**ilvI – Acetolactate synthase, Pseudomonas aeruginosa**

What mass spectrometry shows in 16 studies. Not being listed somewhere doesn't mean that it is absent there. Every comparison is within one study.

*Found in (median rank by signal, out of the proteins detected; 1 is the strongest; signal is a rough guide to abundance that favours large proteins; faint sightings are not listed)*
- intracellular in epithelial cells (Pseudomonas aeruginosa with Homo sapiens) | rank 500 of 4200 (1 study)
- cultured cells (Pseudomonas aeruginosa with Pseudomonas phage phiKZ) | rank 430 of 3000 (2 studies, 320 to 550)
- cultured cells (Pseudomonas aeruginosa with Pseudomonas phage WCHPA-P1) | rank 590 of 3400 (1 study)
- cultured cells | rank 660 of 2800 (13 studies, middle half 320 to 800)
- pellicle biofilm | rank 950 of 1800 (1 study)

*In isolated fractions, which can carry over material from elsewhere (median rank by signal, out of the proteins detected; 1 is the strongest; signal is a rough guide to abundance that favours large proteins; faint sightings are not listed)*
- cultured cells, polyphosphate granule-enriched pellet | rank 140 of 720 (1 study)
- cultured cells, soluble fraction | rank 600 of 2200 (1 study)

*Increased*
- transition to carbon starvation (immediately after switch) vs 48 h nitrogen starvation, in Pseudomonas aeruginosa UCBPP-PA14 cells in MOPS minimal medium: 1.5x (n=4)
- 24 h carbon starvation (after nitrogen starvation) vs 48 h nitrogen starvation, in Pseudomonas aeruginosa UCBPP-PA14 cells in MOPS minimal medium: 1.6x (n=4)
- nutrient-replete growth vs 48 h nitrogen starvation, in Pseudomonas aeruginosa UCBPP-PA14 cells in MOPS minimal medium: 4.5x (n=4)